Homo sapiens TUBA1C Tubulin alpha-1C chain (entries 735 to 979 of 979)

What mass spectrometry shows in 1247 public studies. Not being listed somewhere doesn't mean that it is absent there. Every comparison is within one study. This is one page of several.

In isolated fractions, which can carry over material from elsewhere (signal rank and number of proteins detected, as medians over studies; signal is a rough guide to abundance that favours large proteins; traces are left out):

- JEG-3 cells, extracellular vesicles; no. 37 of 1600 (1 study)
- liver, RIPA-insoluble fraction; no. 37 of 1600 (1 study)
- THP-1 macrophages, culture medium; no. 20 of 430 (1 study)
- glomerulus, cellular fraction; no. 55 of 2300 (1 study)
- Ewing sarcoma xenograft tumors, plasma membrane (Homo sapiens with Mus musculus); no. 50 of 1800 (1 study)
- pancreatic stellate cells, cell surface; no. 52 of 1800 (1 study)
- kidney tubulointerstitium, cellular fraction; no. 57 of 2000 (1 study)
- glomerulus, extracellular matrix-enriched fraction; no. 42 of 1100 (1 study)
- DOK cells, migrasomes; no. 63 of 2300 (1 study)
- HPDE6-C7 cells, cell-derived extracellular matrix; no. 32 of 570 (1 study)
- HUVEC, extracellular vesicles (Homo sapiens with Zika virus); no. 35 of 660 (1 study)
- N/TERT keratinocytes, cell surface; no. 77 of 2800 (1 study)
- endometrial tumor, extracellular vesicles; no. 44 of 900 (1 study)
- kidney tubulointerstitium, extracellular matrix-enriched fraction; no. 58 of 1500 (1 study)
- foreskin fibroblasts, nucleus; no. 120 of 4500 (1 study)
- HNSCC cell lines, culture medium; no. 98 of 3000 (1 study)
- skin, amyloid fibril extract; no. 86 of 1900 (1 study)
- adipocytes, mitochondria; no. 91 of 2000 (1 study)
- angular gyrus, Sarkosyl-soluble fraction; no. 130 of 4000 (1 study)
- HEK293F cells, nucleus; no. 150 of 5100 (1 study)
- umbilical vein endothelial cells, culture medium; no. 24 of 120 (1 study)
- Caco-2 cells, culture medium; no. 110 of 2000 (1 study)
- lung scaffold, decellularized extracellular matrix; no. 56 of 480 (1 study)
- fibroblasts, cytosol (Homo sapiens with Murine respirovirus); no. 200 of 5900 (1 study)
- Huh7 cells, polysomes; no. 83 of 990 (1 study)
- 16HBE14o- cells, microvesicles; no. 170 of 3800 (1 study)
- Huh7 cells, polysomes (Homo sapiens with Zika virus); no. 84 of 960 (1 study)
- Huh7 cells, polysomes (Homo sapiens with Dengue virus); no. 81 of 880 (1 study)
- Huh7 cells, polysomes (Homo sapiens with Poliovirus); no. 88 of 990 (1 study)
- fibroblasts, cytosol; no. 220 of 6100 (1 study)
- HEK293T cells, lysosomes; no. 160 of 2700 (1 study)
- MIHA cells, extracellular vesicles; no. 140 of 1800 (1 study)
- mesenchymal stromal cells, extracellular vesicles; no. 160 of 2200 (1 study)
- neuroblastoma xenograft, plasma membrane; no. 230 of 4300 (1 study)
- J82 cells, extracellular matrix; no. 72 of 430 (1 study)
- T24 cells, extracellular matrix; no. 100 of 880 (1 study)
- SW480 cells, culture medium; no. 260 of 5100 (1 study)
- UM-UC-3 cells, extracellular matrix; no. 93 of 650 (1 study)
- HEK293T cells, mitochondria; no. 190 of 2700 (1 study)
- virions (Zaire ebolavirus with Homo sapiens); no. 220 of 3300 (1 study)
- HEK293T cells, mitoribosomes; no. 97 of 580 (1 study)
- IMR-90 cells, lysosomes; no. 150 of 1300 (1 study)
- mammary epithelial cells, ribosomes; no. 120 of 880 (1 study)
- HT-1197 cells, amyloid fraction; no. 160 of 1500 (1 study)
- 16HBE14o- cells, microvesicles (Homo sapiens with Mycobacteroides abscessus); no. 280 of 4500 (1 study)
- NCI-H2081 cells, culture medium; no. 170 of 1400 (1 study)
- LAPC-4 cells, extracellular vesicles; no. 330 of 5600 (1 study)
- MT-2 cells, culture medium (Homo sapiens with human T-lymphotropic virus 1); no. 130 of 830 (1 study)
- RPE-1 cells, cell-derived extracellular matrix; no. 160 of 1200 (1 study)
- pancreatic cancer cell lines, cell surface; no. 290 of 3600 (1 study)
- UL3 cells, acid-soluble proteins; no. 90 of 340 (1 study)
- MHCC97L cells, extracellular vesicles; no. 190 of 1500 (1 study)
- PANC-1 cells, cell surface; no. 210 of 1400 (1 study)
- MDA-MB-231 cells, cytosol; no. 360 of 4200 (1 study)
- T-47D cells, extracellular vesicles; no. 150 of 690 (1 study)
- MDA-MB-231 cells, nucleus; no. 380 of 4600 (1 study)
- HCT116 cells, cytoplasm; no. 350 of 3000 (2 studies, 49 to 650)
- virions (Human betaherpesvirus 5 with Homo sapiens); no. 310 of 2300 (2 studies, 230 to 400)
- MHCCLM3 cells, extracellular vesicles; no. 260 of 1500 (1 study)
- HUVEC, extracellular matrix deposit; no. 280 of 1700 (1 study)
- liver, RIPA-soluble fraction; no. 350 of 2200 (1 study)
- U2OS cells, SDS-insoluble fraction; no. 240 of 1000 (1 study)
- C-33 A cells, cytoplasm; no. 360 of 2300 (1 study)
- U2OS cells, chromatin; no. 500 of 4400 (2 studies, 95 to 900)
- HEK293 cells, extracellular vesicles; no. 210 of 770 (1 study)
- MHCC97L cells, culture medium; no. 260 of 1100 (1 study)
- MDA-MB-231 cells, extracellular vesicles; no. 340 of 1900 (5 studies, 31 to 350)
- EBV B lymphoblastoid cells, cell surface; no. 410 of 2700 (1 study)
- HCC4018 cells, culture medium; no. 320 of 1500 (1 study)
- MCF10A cells, extracellular vesicles; no. 390 of 2100 (1 study)
- RT4 cells, amyloid fraction; no. 310 of 1300 (1 study)
- glioblastoma cells, mitochondria-associated membranes; no. 750 of 7500 (1 study)
- U2OS cells, microtubule-enriched residue; no. 470 of 2800 (1 study)
- OMM2.5 cells, extracellular vesicles; no. 350 of 1600 (1 study)
- kidney organoids, extracellular matrix; no. 530 of 3500 (1 study)
- SiHa cells, cytoplasm; no. 420 of 2200 (1 study)
- HEK293 cells, cytosol; no. 540 of 3500 (1 study)
- AC16 cells, extracellular vesicles; no. 410 of 2000 (1 study)
- Man-13 embryonic stem cells, culture medium; no. 440 of 2300 (1 study)
- HUVEC, culture medium; no. 550 of 3100 (1 study)
- A549 cells, culture medium; no. 530 of 2900 (2 studies, 220 to 830)
- MDA-MB-231 cells, sheddome supernatant; no. 450 of 2100 (1 study)
- HEK293T cells, FUS droplets; no. 490 of 2400 (1 study)
- Jurkat cells, extracellular vesicles; no. 570 of 3100 (2 studies, 52 to 1100)
- seminal plasma, extracellular vesicles; no. 490 of 2200 (1 study)
- HCT116 cells, membranes; no. 640 of 3800 (1 study)
- HCT116 cells, culture medium; no. 530 of 2500 (1 study)
- HCT116 cells, mitochondria; no. 560 of 2700 (1 study)
- HBEC34-KT cells, culture medium; no. 410 of 1400 (1 study)
- aorta, anion exchange late peak; no. 450 of 1700 (1 study)
- REH cells, cell surface; no. 530 of 2300 (1 study)
- MOLM-14 cells, extracellular vesicles; no. 610 of 2800 (1 study)
- NCI-H358 tumoroids, extracellular matrix extract; no. 600 of 2500 (1 study)
- kidney organoids, cellular fraction; no. 780 of 4100 (1 study)
- MEG-01 cells, secretome; no. 620 of 2300 (1 study)
- breast adipose tissue, extracellular vesicles; no. 620 of 2300 (1 study)
- K562 cells, lysosomal insoluble fraction; no. 820 of 3600 (1 study)
- RS4;11 cells, cell surface; no. 720 of 2600 (1 study)
- KBM-7 cells, chromatin; no. 810 of 3200 (1 study)
- HEK293 cells, soluble fraction; no. 940 of 4300 (1 study)
- Kelly cells, plasma membrane; no. 920 of 3400 (1 study)
- angular gyrus, sarkosyl-insoluble fraction; no. 2100 of 7500 (1 study)

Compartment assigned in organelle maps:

- cytosol; U2OS cells, HEK293 cells, SGBS adipocytes, SGBS preadipocytes, iNeurons, HaCaT cells, iPSC-CMs, CFBE41o- cells, A549 cells

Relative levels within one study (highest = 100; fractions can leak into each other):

- hepatic stellate cells 100, liver sinusoidal endothelial cells 36, hepatocytes 28, Kupffer cells 15
- EBV B lymphoblastoid cells cell surface 100, REH cells cell surface 73, RS4;11 cells cell surface 42, SEM cells cell surface 9, down to BV-173 cells cell surface 6
- Mono-Mac-6 cells 100, OCI-AML2 cells 95, U-937 cells 92, UT-7 cells 83, down to SET-2 cells 21
- G-361 cells 100, RPMI-7951 cells 74, SH-4 cells 70, A375 cells 43, down to SK-MEL-1 cells 33
- CAL-33 cells 100, HEK293T cells 50, Jurkat cells 37, SK-N-AS cells 31
- white adipose tissue 100, stromal vascular fraction 41
- U2OS cells 100, RPE1 cells 65, HCT116 cells 59, HEK293T cells 34
- SNU-182 cells 100, HLE cells 79, HuH-6 cells 75, HuH-1 cells 74, down to SNU-387 cells 32
- Panc 10.05 cells 100, SW1990 cells 64, MIA PaCa-2 cells 41, HPAC cells 37, down to PANC-1 cells 34
- SNU-182 cells 100, HLE cells 79, Huh-6 cells 75, HuH-1 cells 75, down to PH5CH-LTm cells 17
- PANC-1 cells 100, PANC-1 and stellate cell co-culture 65, pancreatic stellate cells 44
- SK-OV-3 cells 100, KURAMOCHI cells 72, JHOC-5 cells 70, ES-2 cells 63, down to A2780 cells 45
- fractions of neural stem cells: cytosol 100, whole 92, nucleus 38
- fractions of aorta: anion exchange late peak 100, whole extract 48, heparin cation exchange peak 19
- fractions of MDA-MB-231 cells: small extracellular vesicles 100, motile vesicles 70, blebbisomes 56, large extracellular vesicles 30

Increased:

- CR-1-31-B (10 nM, 36 h) vs DMSO [human A375 melanoma cells]: 1.5× (n=4)
- activated platelet-rich plasma vs platelet-poor plasma [blood plasma fractions of elderly patients after depletion of abundant proteins]: 15× (n=32)
- SARS-CoV-2 infection (24 h) vs mock [human Calu-3 cells]: 2× (n=3)
- colorectal cancer tumor vs adjacent normal tissue [colon tissue from colorectal cancer patients]: 2.4× (n=45)
- rosiglitazone vs solvent control [adipocytes differentiated in culture from stromal vascular fraction cells of human subcutaneous adipose tissue]: 2.4× (n=7)
- HSV-1 infection 36 h vs 0 h [human gingival fibroblasts cultured in vitro]: 1.6× (n=3)
- HSV-1 infection 72 h vs 0 h [human gingival fibroblasts cultured in vitro]: 1.7× (n=3)
- UVA irradiation (24 h) vs unirradiated [human HaCaT keratinocyte cell line]: 1.5× (n=5)
- formalin fixation vs fresh-frozen, 120 min heat incubation [human HEK293 cells]: quantified only in fixed 120 min (n=4)
- NDUFB10 knockout vs wild type [human HEK293T cells]: 2.3× (n=3)
- MG132 vs DMSO in cysteine-free medium [human HEK293T cells]: 1.7× (n=4)
- day 12 of HC3X differentiation vs day 0 undifferentiated [human induced pluripotent stem cells undergoing hepatogenic differentiation]: 2.2× (n=4)
- day 20 of HC3X differentiation vs day 0 undifferentiated [human induced pluripotent stem cells undergoing hepatogenic differentiation]: 2.1× (n=4)
- HNF4A DNA-binding domain deletion vs wild type, at day 9 [hepatic progenitor cells (day 9 of differentiation) derived from human embryonic stem cells]: 1.5× (n=4)
- HNF4A DNA-binding domain deletion vs wild type, at day 16 [immature hepatocytes (day 16 of differentiation) derived from human embryonic stem cells]: 1.8× (n=4)
- Ngn2-induced neurons (18 days) vs hiPSCs [human hiPSC-derived Ngn2-induced neurons vs human hiPSCs]: 2.2× (n=2)
- differentiation time point 10 vs time point 1 [human iPSC-derived NGN2-induced glutamatergic neurons]: 1.9× (n=2)
- day 1 vs day 0 of neuronal differentiation [H9 human embryonic stem cells differentiating into induced neurons by NGN2 induction]: 1.5× (n=2)
- day 2 vs day 0 of neuronal differentiation [H9 human embryonic stem cells differentiating into induced neurons by NGN2 induction]: 1.5× (n=2)
- FAM134A/C double knockout vs wild type [day-12 induced neurons derived from human H9 embryonic stem cells]: 1.6× (n=3)
- FAM134A/B/C triple knockout vs wild type [day-12 induced neurons derived from human H9 embryonic stem cells]: 2× (n=3); this study has 3 more such comparisons
- 9 days of differentiation vs undifferentiated iPSCs [human iPSC-derived NGN2-induced glial-free excitatory neurons (igNeurons) differentiated from iPSCs]: 3.3× (n=3)
- day 40 neurons vs undifferentiated iPSCs [human iPSC-derived NGN2-induced glial-free excitatory neurons (igNeurons) differentiated from iPSCs]: 7× (n=3)
- day 34 vs day 22 of differentiation [kidney organoids differentiated from human induced pluripotent stem cells]: 2.3× (n=3)
- NASH vs healthy liver [liver biopsies from adults]: 2× (n=4)
- day 15 of differentiation vs day 0, wild type [human LUHMES cells differentiated towards neurons in culture]: 4.2× (n=3)
- long-term estrogen-deprived (LTED) vs parental, both serum-starved and unstimulated [human MCF7 breast cancer cells]: 2.1× (n=3)
- PMA (96 h) vs untreated [human MO3.13 oligodendroglial cell line]: 1.7× (n=3)
- 48 h after enzymatic dissociation vs undissociated monolayer [human induced pluripotent stem cell-derived retinal pigment epithelium monolayers]: 1.5× (n=3)
- 7 days after wounding vs 1 day after wounding [full-thickness skin biopsies from leg wounds of healthy older adults]: 1.7× (n=14)
- Sertoli cell only syndrome vs obstructive azoospermia with normal spermatogenesis [formalin-fixed paraffin-embedded testis biopsies from men with azoospermia]: 6.9× (n=9)
- Semliki Forest virus infection vs mock [human THP-1 cells]: 1.7× (n=4)
- squamous cell carcinoma vs basal cell carcinoma [tumour interstitial fluid from human skin tumour biopsies]: 2× (n=7)
- 1 nM R1881 for 28 h vs DMSO [human VCaP prostate cancer cells after 2 days in hormone-deprived medium]: 1.8× (n=3)

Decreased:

- interferon alpha (500 U/mL, 16 h) vs untreated, in eGFP-expressing cells [human A549 cells with doxycycline-induced expression of a V5-tagged protein]: 1.9× (n=3)
- day 25 vs day 0 of differentiation [human cerebral organoids derived from stem cells]: 1.4× (n=4)
- day 43 vs day 0 of differentiation [human cerebral organoids derived from stem cells]: 1.5× (n=4)
- day 70 vs day 0 of differentiation [human cerebral organoids derived from stem cells]: 1.9× (n=4)
- day 120 vs day 0 of differentiation [human cerebral organoids derived from stem cells]: 1.7× (n=4)
- STM METTL3 inhibitor vs DMSO [cultured human cells]: 1.4× (n=4)
- CSC-enriched spheroids in serum-free 3D culture vs adherent parental cells in serum-containing medium [human HCT116 colorectal cancer cells]: 1.7× (n=3)
- ATRA (10 µM, 72 h) vs no ATRA, wild type [human HL-60 cells]: quantified only in WT 72 h (n=2)
- 10 mM FAC with copper vs untreated [human Huh7 hepatoma cells]: 1.6× (n=4)
- day 7 vs day 0 of differentiation [human imBMEP-A immortalized bone marrow erythroid progenitor cells]: 1.7× (n=8)
- replicative senescent vs proliferative, both ATP-supplemented [NP-40-insoluble fraction of human IMR90 lung fibroblasts]: 1.7× (n=4)
- day 6 vs day 0 of neuronal differentiation [H9 human embryonic stem cells differentiating into induced neurons by NGN2 induction]: 2.9× (n=2)
- day 8 vs day 0 of neuronal differentiation [H9 human embryonic stem cells differentiating into induced neurons by NGN2 induction]: 1.4× (n=2)
- day 10 vs day 0 of neuronal differentiation [H9 human embryonic stem cells differentiating into induced neurons by NGN2 induction]: 2.4× (n=2)
- day 12 vs day 0 of neuronal differentiation [H9 human embryonic stem cells differentiating into induced neurons by NGN2 induction]: 3.8× (n=2)
- day 7 of neuronal induction vs undifferentiated iPSCs [human iPSC-derived cells carrying doxycycline-inducible NGN2, cultured feeder-free]: 1.7× (n=3)
- day 14 of neuronal induction vs undifferentiated iPSCs [human iPSC-derived cells carrying doxycycline-inducible NGN2, cultured feeder-free]: 2.2× (n=3)
- day 60 vs day 5 of maturation, wild type [human iPSC-derived cardiomyocytes]: 2.4× (n=3)
- day 7 of neuronal differentiation vs undifferentiated iPSCs [human KOLF2.1J iPSCs differentiated into neurons in culture]: 3.8× (n=5)
- day 10 of neuronal differentiation vs undifferentiated iPSCs [human KOLF2.1J iPSCs differentiated into neurons in culture]: 4.5× (n=5)
- day 14 of neuronal differentiation vs undifferentiated iPSCs [human KOLF2.1J iPSCs differentiated into neurons in culture]: 5× (n=5)
- day 21 of neuronal differentiation vs undifferentiated iPSCs [human KOLF2.1J iPSCs differentiated into neurons in culture]: 6.3× (n=5)
- day 28 of neuronal differentiation vs undifferentiated iPSCs [human KOLF2.1J iPSCs differentiated into neurons in culture]: 8.1× (n=5)
- day 5 vs day 3 of doxycycline-induced NGN3 differentiation [human NGN3-inducible iPSC-derived neurons (NGN3m line) differentiated in culture]: 1.5× (n=3)
- day 7 of differentiation vs day 0 iPSCs [human Ff-I01 iPSCs differentiated into hepatocyte-like cells in 2D culture]: 1.7× (n=3)
- day 9 of differentiation vs day 0 iPSCs [human Ff-I01 iPSCs differentiated into hepatocyte-like cells in 2D culture]: 1.5× (n=3)
- day 11 of differentiation vs day 0 iPSCs [human Ff-I01 iPSCs differentiated into hepatocyte-like cells in 2D culture]: 1.6× (n=3)
- day 13 of differentiation vs day 0 iPSCs [human Ff-I01 iPSCs differentiated into hepatocyte-like cells in 2D culture]: 2.3× (n=3); this study has 2 more such comparisons
- apical-out suspension culture vs Matrigel culture, both in differentiation medium for 6 days [human jejunal enteroids derived from adult stem cells]: 1.8× (n=4)
- chromophobe renal cell carcinoma tumour vs adjacent healthy kidney tissue [adjacent non-tumour kidney tissue from patients with chromophobe renal cell carcinoma]: 1.5× (n=10)
- TGF-β1 (72 h) vs untreated [culture medium of human kidney PDGFRβ+ mesenchymal cells]: 1.4× (n=3)
- differentiation day 2 (48 h) vs proliferating myoblasts (day -1) [immortalized human KM155C25 skeletal muscle satellite cells]: 1.4× (n=3)
- differentiation day 3 (72 h) vs proliferating myoblasts (day -1) [immortalized human KM155C25 skeletal muscle satellite cells]: 2.2× (n=3)
- differentiation day 4 (96 h) vs proliferating myoblasts (day -1) [immortalized human KM155C25 skeletal muscle satellite cells]: 2.3× (n=3)
- severe alcohol-related hepatitis vs healthy liver [RIPA-insoluble protein fraction of human liver tissue]: 1.7× (n=11)
- severe alcohol-related hepatitis vs alcohol-related cirrhosis [RIPA-insoluble protein fraction of human liver tissue]: 1.6× (n=11)
- co-culture with neural progenitor cells vs spheroids alone [human MCF-7 breast cancer cells FACS-sorted from 3D spheroids]: 1.5× (n=4)
- 3T3-L1A-derived extracellular vesicles (2 µg/ml, 48 h) vs untreated [human MCF-7 breast cancer cells]: 3.4× (n=9)
- 100 nM crenolanib vs DMSO control [extracellular vesicles secreted by human MOLM-14 acute myeloid leukemia cells]: 1.6× (n=3)
- 10 nM crenolanib plus 50 nM HPI-1 vs DMSO control [extracellular vesicles secreted by human MOLM-14 acute myeloid leukemia cells]: 1.6× (n=3)
- interferon gamma (M1 polarisation) vs M-CSF-only control [surface proteins of human monocyte-derived macrophages differentiated in culture from CD14+ blood monocytes]: 2.6× (n=2)
- interleukin-4 (M2a polarisation) vs M-CSF-only control [surface proteins of human monocyte-derived macrophages differentiated in culture from CD14+ blood monocytes]: 2.5× (n=2)
- day 10 vs day 1 of differentiation, without IGF1 [primary human myotubes differentiated in culture from skeletal muscle myoblasts in serum-free medium]: 1.6× (n=4)
- day 10 vs day 1 of differentiation, with IGF1 [primary human myotubes differentiated in culture from skeletal muscle myoblasts in serum-free medium]: 1.6× (n=4)
- neural progenitor cells vs pluripotent stem cells [neural progenitor cells differentiated from human induced pluripotent stem cells vs human induced pluripotent stem cells]: quantified only in iPSC (n=6)
- day 21 neural stem cells vs day 0 iPSCs [3D neural stem cell spheroids derived from human SBAD2 iPSCs by neural induction vs human SBAD2 induced pluripotent stem cells]: quantified only in hiPSC D0 (n=5)
- day 59 duct-like organoids vs day 13 pancreatic progenitors [pancreatic cells differentiated in vitro from human embryonic stem cell line HUES8]: 1.5× (n=3)
- 5 uM brequinar (24 h) vs DMSO [human PaTu-8902 pancreatic cancer cells]: 1.9× (n=3)
- 500 nM brequinar (7 days) vs DMSO [human PaTu-8902 pancreatic cancer cells]: 2.2× (n=3)
- 5 uM brequinar (7 days) vs DMSO [human PaTu-8902 pancreatic cancer cells]: 2.2× (n=3)
- day 18 vs day 0 of neuronal induction, 2D culture [human ReNcell neural stem cells differentiated into neurons]: 1.9× (n=2)
- 500 nM decitabine vs untreated [human SKOV3-IP1 ovarian cancer cells]: 3× (n=3)
- FB23-2 (8 µM, 24 h) vs DMSO [patient-derived SU-DIPGXIII diffuse midline glioma cells]: 2.1× (n=3)
- TA shRNA knockdown vs no knockdown, both with doxycycline for 9 days [human WaGa Merkel cell carcinoma cells]: 1.6× (n=3)

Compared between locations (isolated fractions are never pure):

- nucleus vs cytosol, resting cells [Homo sapiens CD4+ T cells]: 6.2× lower (n=3)
- membrane/organelle fraction vs cytosol, resting cells [Homo sapiens CD4+ T cells]: 4.8× lower (n=3)
- isolated cerebral vessels vs bulk cortical tissue [cortical brain tissue of healthy adult humans]: 2.6× lower (n=4)
- nucleus vs cytoplasm in mock-infected cells [Homo sapiens cultured cells]: 16× lower (n=4)
- supermeres vs extracellular vesicle pellet, 2D culture [conditioned medium of human DiFi colorectal cancer cells]: 2.2× lower (n=3)
- supermeres vs extracellular vesicle pellet, 3D culture [conditioned medium of human DiFi colorectal cancer cells]: 2.2× lower (n=3)
- embryonic stem cells vs foreskin fibroblasts [Homo sapiens]: 1.6× lower (n=3)
- fibroblasts vs embryonic stem cells [Homo sapiens]: 1.7× lower (n=3)
- nuclear vs cytoplasmic fraction, mock-infected [Homo sapiens foreskin fibroblasts]: 13× lower (n=3)
- nuclear fraction vs cytoplasmic fraction [Homo sapiens HEK293F cells]: 6.4× lower (n=4)
- nucleus vs whole cell input [human neural stem cells]: 2.3× lower (n=4)
- nucleus vs cytosol [human neural stem cells]: 2.6× lower (n=4)
- ductal organoids vs exocrine tissue [Homo sapiens]: quantified only in Ductal organoids (n=2)
- SCC-25 cells vs HSC-6 cells [Homo sapiens]: 2× lower (n=3)
- small extracellular vesicles vs cell lysate [human SW480 colorectal cancer cells]: 5.3× lower (n=3)
- large extracellular vesicles vs cell lysate [human SW480 colorectal cancer cells]: 2.4× lower (n=3)
- small extracellular vesicles vs cell lysate [human SW620 colorectal cancer cells]: 3.7× lower (n=3)
- fibroblast-like synoviocytes vs mesenchymal stromal cells [Homo sapiens]: 1.6× lower (n=5)
- whole adipose tissue vs stromal vascular fraction [Homo sapiens]: 2.6× higher (n=7)

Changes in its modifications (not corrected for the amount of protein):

- K163 acetylation (Q9BQE3): HDAC3 knockout with catalytically inactive HDAC3 vs wild type [human HAP1 cells]: 1.3× lower (n=3)
- K336 acetylation (Q9BQE3): HDAC3 knockout with catalytically inactive HDAC3 vs wild type [human HAP1 cells]: 1.4× lower (n=3)
- K370 acetylation (Q9BQE3): HDAC3 knockout with catalytically inactive HDAC3 vs wild type [human HAP1 cells]: 1.4× lower (n=3)
- K394 acetylation (Q9BQE3): HDAC3 knockout with catalytically inactive HDAC3 vs wild type [human HAP1 cells]: 1.5× lower (n=3)
- K401 GlyGly(K) remnant of ubiquitin and ISG15 conjugation (Q9BQE3): ISG15 knockdown vs control [lipid droplets isolated from oleic acid-treated, Mycobacterium tuberculosis-infected human THP-1 macrophages]: 1.7× higher (n=3)
- S439 phosphorylation (Q9BQE3): hypoxia and glucose deprivation vs normoxia and glucose-replete [human 5637 bladder cancer cells]: 2× higher (n=3)
- S439 phosphorylation (Q9BQE3): USP7 inhibitor (2 h) vs untreated [human retinal pigment epithelial cells]: 4.4× higher (n=3)
- S439 phosphorylation (Q9BQE3): USP7 inhibitor (4 h) vs untreated [human retinal pigment epithelial cells]: 7.5× higher (n=2)
- S439 phosphorylation (Q9BQE3): DYRK1B-SFB overexpression (doxycycline, 36 h) vs DYRK1B control line [human RPE1 epithelial cells]: 1.3× lower (n=2)
- S439 phosphorylation (Q9BQE3): hypoxia and glucose deprivation vs normoxia and glucose-replete [human T24 bladder cancer cells]: 3× higher (n=3)
- S54 phosphorylation (Q9BQE3): copanlisib (24 h) vs vehicle control (24 h) [human pancreatic ductal adenocarcinoma cells]: 2.4× higher (n=3)
- S54 phosphorylation (Q9BQE3): copanlisib plus subasumstat (24 h) vs vehicle control (24 h) [human pancreatic ductal adenocarcinoma cells]: 2.7× higher (n=3)
- T334 phosphorylation (Q9BQE3): copanlisib (24 h) vs vehicle control (24 h) [human pancreatic ductal adenocarcinoma cells]: 2.6× higher (n=3)
- T334 phosphorylation (Q9BQE3): copanlisib plus subasumstat (24 h) vs vehicle control (24 h) [human pancreatic ductal adenocarcinoma cells]: 2.6× higher (n=3)
- T41 phosphorylation (Q9BQE3): copanlisib (24 h) vs vehicle control (24 h) [human pancreatic ductal adenocarcinoma cells]: 2.3× higher (n=3)
- T41 phosphorylation (Q9BQE3): copanlisib plus subasumstat (24 h) vs vehicle control (24 h) [human pancreatic ductal adenocarcinoma cells]: 2.3× higher (n=3)
- T51 phosphorylation (Q9BQE3): orthochromatic stage vs polychromatophilic stage [FACS-sorted erythroid cells from in vitro differentiation of human CD34+ hematopoietic stem and progenitor cells]: 4.3× higher (n=4)
- T73 phosphorylation (Q9BQE3): copanlisib (24 h) vs vehicle control (24 h) [human pancreatic ductal adenocarcinoma cells]: 2.4× higher (n=3)
- T73 phosphorylation (Q9BQE3): copanlisib plus subasumstat (24 h) vs vehicle control (24 h) [human pancreatic ductal adenocarcinoma cells]: 2.6× higher (n=3)
- Y432 phosphorylation (Q9BQE3): regorafenib, selumetinib, vemurafenib and GDC-0994 combination vs vehicle [human SW620 colorectal carcinoma cells]: 2.3× higher (n=2)